Title: Protein content of human spermatozoa from normozoospermic men (rows 1–472 of 8504)

Spermatozoa were isolated from the semen of men with normal semen parameters (normozoospermia) and their whole-cell proteome was measured by label-free data-independent acquisition on an Orbitrap Astral instrument. These samples served as the healthy reference in a study of asthenozoospermia, a form of male infertility defined by poor sperm motility. A mature sperm cell is mostly flagellum, a condensed nucleus and an acrosome, with little cytoplasm and mitochondria packed into the midpiece.

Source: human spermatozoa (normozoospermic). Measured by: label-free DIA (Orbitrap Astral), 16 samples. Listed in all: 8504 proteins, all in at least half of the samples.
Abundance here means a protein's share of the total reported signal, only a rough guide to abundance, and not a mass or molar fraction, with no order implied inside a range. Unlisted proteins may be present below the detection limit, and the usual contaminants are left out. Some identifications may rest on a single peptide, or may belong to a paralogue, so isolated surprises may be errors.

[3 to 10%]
• AKAP4

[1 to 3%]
• AKAP3
• H2AC11/H2AC20/H2AC18/…
• TUBA3C/TUBA3D
• TUBB4B

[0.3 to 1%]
• ACR
• ACTB
• ALDOA
• ATP5F1A
• ATP5F1B
• CLU
• COX4I1
• DECR1
• EEF1A1
• GAPDHS
• GPX4
• GSTM2
• GSTM3
• H2BC12/H2BC12L/H2BC5/…
• H4C1
• HSP90AB1
• HSPA1A/HSPA1B
• HSPA2
• LDHC
• MT-CO2
• MTCH2
• ODF1
• ODF2
• PKM
• POTEE
• ROPN1
• ROPN1B
• SLC2A3
• SPANXA1
• TPI1
• VDAC2
• VDAC3
• ZPBP

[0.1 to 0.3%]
• ACAT1
• ACE
• ACO2
• ACRBP
• ACSL1
• ACTRT2
• ADH5
• AK1
• ANPEP
• ANXA5
• APCS
• APMAP
• ARF1
• ARMC12
• ASB6
• CABYR
• CALM1/CALM2/CALM3
• CALR
• CANX
• CCIN
• CCT3
• CCT6A
• CD59
• CFAP126
• CLIC1
• CRISP1
• CS
• CYCS
• DNAH17
• DYNLL1
• DYNLL2
• EEF1G
• EEF2
• EFHC2
• ELSPBP1
• ENO1
• FASN
• FN1
• GARIN3
• GK
• GK2
• GLUL
• H2BC1
• H3C1
• HADHA
• HADHB
• HK1
• HSP90AA1
• HSP90B1
• HSPA5
• HSPB1
• HSPD1
• IPO4
• IZUMO4
• KLK3
• LAP3
• LDHA
• LDHAL6B
• LELP1
• LMAN2
• LRRC37A2
• LRRC37B
• MAN2C1
• MDH2
• MENT
• NUP210L
• PDHA2
• PDHB
• PDIA3
• PGC
• PGK1
• PGK2
• PHGDH
• PPIA
• PRDX1
• PRDX5
• PRDX6
• RAB2A
• RPS27A
• RUVBL1
• RUVBL2
• SCCPDH
• SDHA
• SEMG2
• SLC25A3
• SLC25A31
• SLC25A5
• SORD
• SPA17
• SPACA1
• SPACA3
• SPACA4
• SPACA9
• SPANXB1
• SPANXD/SPANXC
• SPATA18
• SPESP1
• SPMIP6
• SSBP1
• SUCLA2
• SYPL1
• TCP11
• TEKT2
• TEKT3
• TMED10
• TRAP1
• TTN
• TUBA1B
• UQCRC1
• VCP
• YWHAB
• YWHAZ

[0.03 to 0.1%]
• AARSD1
• ABHD10
• ACADM
• ACADS
• ACLY
• ACRV1
• ACSBG2
• ACSL6
• ACTL7A
• ACTR1B
• ACTRT3
• AHCY
• AK7
• AKR1A1
• AKR1B1
• ALDH9A1
• ANXA3
• ANXA6
• APRT
• AQP5
• ARF4
• ARHGAP8
• ARHGDIA
• ARL1
• ARPC4
• ASRGL1
• ATP1A2
• ATP1A4
• ATP1B3
• ATP2B4
• ATP5F1C
• ATP5F1D
• ATP5MG
• ATP5PB
• ATP5PD
• ATP5PO
• B2M
• BCLAF1
• C1QBP
• CA4
• CAND1
• CAPZA3
• CAPZB
• CCDC136
• CCDC50
• CCT2
• CCT4
• CCT5
• CCT6B
• CCT7
• CCT8
• CD177
• CD46
• CD47
• CD55
• CDC42
• CDH1
• CFAP20
• CFAP52
• CFL1
• CIMAP1A
• CIMIP2A
• CISD1
• CKAP4
• CKB
• CLTC
• CNDP2
• COG8
• COX5A
• COX5B
• COX6C
• COX7A2
• CPD
• CPT1B
• CPT2
• CPZ
• CRAT
• CRISP2
• CSNK2A1
• CYB5R2
• CYC1
• DAD1
• DARS1
• DCXR
• DDOST
• DEFB126
• DGUOK
• DLAT
• DLD
• DLST
• DNAH7
• DNAH8
• DNAJB6
• DNAJB8
• DNALI1
• DNPEP
• DPEP3
• DPP4
• DPY19L2
• DYNC1H1
• ECHS1
• ECI1
• EEF1D
• EEF1E1
• EFHC1
• EIF4A1
• EIF5A
• ELOC
• ENO2
• EQTN
• ERGIC3
• ERLIN2
• ERP44
• ETFA
• ETFB
• FAAH
• FH
• FMR1NB
• FNDC8
• FSCN3
• FSIP2
• FUNDC2
• GANAB
• GAPDH
• GARIN4
• GARIN5B
• GFPT1
• GGH
• GHITM
• GK3
• GOT2
• GPD1L
• GPI
• GSTO2
• GSTP1
• H2AB2
• H2AZ1/H2AZ2
• H3-7
• HADH
• HIBADH
• HM13
• HS3ST5
• HSD17B10
• HSP90AB3P
• HSPA1L
• HSPA8
• HSPE1
• HYOU1
• IARS2
• IDH3A
• IL4I1
• IMMT
• IMPA1
• IPO5
• IQCN
• IRGC
• IVD
• LACTB2
• LAMA2
• LAMP1
• LANCL1
• LCP1
• LMAN1
• LMBR1
• LRRC37A
• LYZL4
• LYZL6
• MIF
• MME
• MPDU1
• MYH10
• MYH9
• MYL6B
• NAGK
• NAMPT
• NANS
• NDRG3
• NDUFA4
• NFKBIE
• NME5
• NME7
• NME8
• NMES1
• NPC2
• NPEPPS
• NSF
• NT5C1B
• NUP155
• NUP93
• OAZ3
• OGDH
• OTUB2
• OXCT1
• P4HB
• PACRG
• PAFAH1B2
• PAICS
• PARK7
• PCBP2
• PDHA1
• PDHX
• PDIA6
• PFKM
• PFKP
• PFN1
• PGD
• PGRMC2
• PHB1
• PHB2
• PLPP1
• POC1B
• PPEF1
• PPP1CA
• PPP1CC
• PPP1R7
• PPP2R1A
• PRDX2
• PRDX4
• PRKACA
• PRKAR1A
• PRKAR2A
• PRKCSH
• PRPS1L1
• PSAP
• PSMA1
• PSMA3
• PSMA4
• PSMA5
• PSMA7
• PSMB1
• PSMB2
• PSMB3
• PSMC2
• PSMD11
• PSMD13
• PSMD2
• PSMD3
• PTDSS2
• PYGM
• RAB11A
• RAB1B
• RAN
• RBM25
• REEP6
• RHOA
• RHOC
• RNH1
• ROPN1L
• RPLP0
• RPN1
• RPN2
• RPS16
• RPS2
• RPS9
• RSPH1
• RSPH6A
• RSPH9
• S100A8
• SACM1L
• SAR1B
• SAXO1
• SDHB
• SDHC
• SEC11A
• SEC22B
• SERPINB6
• SLC25A10
• SLC25A19
• SLC25A4
• SLC2A5
• SMS
• SOD2
• SPACA5
• SPACDR
• SPAG6
• SPAM1
• SPATA31F1
• SPCS1
• SPCS2
• SPCS3
• SPMIP8
• ST13
• STT3A
• SUCLG1
• SYNGR1
• SYNJ2BP
• TCP1
• TEKT1
• TEKT4
• TEKT5
• TEKTL1
• TEX101
• TGM2
• TIMP3
• TKT
• TMED7
• TMED9
• TMEM126A
• TMEM190
• TMEM205
• TMEM89
• TMX4
• TPP2
• TSGA10
• TSN
• TSPAN16
• TSSK2
• TUBA8
• TUBB6
• TUBB8
• TUFM
• UBA1
• UGP2
• UQCRC2
• UQCRQ
• VAMP2
• VARS1
• VDAC1
• WFDC9
• XPO7
• YWHAE
• YWHAQ

Many of the most abundant proteins are flagellar: the fibrous sheath scaffolds AKAP4 and AKAP3 with their binding partners ropporin-1A and -1B, and the outer dense fiber proteins ODF1 and ODF2. Sperm-specific glycolytic enzymes such as GAPDHS and LDHC sit near the top alongside midpiece mitochondrial proteins, acrosomal proteins like acrosin and ZPBP, and histones retained in sperm chromatin. Because the cells come from semen, some proteins secreted by the accessory glands, such as clusterin, may be bound to the sperm surface rather than made by the cells.